Title: Danio rerio Serine/arginine-rich splicing factor 1B (srsf1b) [Q6NYA0]

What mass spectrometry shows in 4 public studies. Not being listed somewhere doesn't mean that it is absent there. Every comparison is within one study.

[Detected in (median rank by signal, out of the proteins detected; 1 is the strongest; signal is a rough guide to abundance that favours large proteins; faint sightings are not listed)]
  larva  rank 480 of 6000 (1 study)
  sperm  rank 570 of 4700 (1 study)
  ventricle  rank 3500 of 5000 (1 study)
  PAC2 cells  rank 4100 of 6400 (1 study)

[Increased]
  day 18 (early stationary phase) vs day 7 (mid-exponential phase), in zebrafish PAC2 embryonic cell line cultured cells: 1.8x (n=3)